**Histone H3 (PF3D7_0617900) in Plasmodium falciparum**

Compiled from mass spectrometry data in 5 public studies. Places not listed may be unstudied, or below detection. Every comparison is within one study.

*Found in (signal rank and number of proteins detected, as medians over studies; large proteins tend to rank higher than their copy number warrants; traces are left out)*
- gametocytes [no. 9 of 4300 (1 study)]
- cultured cells (Plasmodium falciparum with Homo sapiens) [no. 30 of 2500 (1 study)]
- asexual blood stage (Plasmodium falciparum with Homo sapiens) [no. 480 of 5900 (1 study)]
- cultured cells [no. 420 of 3800 (2 studies, 130 to 720)]

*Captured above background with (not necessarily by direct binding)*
- GFP-trap pull-downs from nuclear extract of mixed-stage asexual Plasmodium falciparum 3D7 parasites; PF3D7_1451200-GFP pull-down vs control beads: 2.4× (n=4)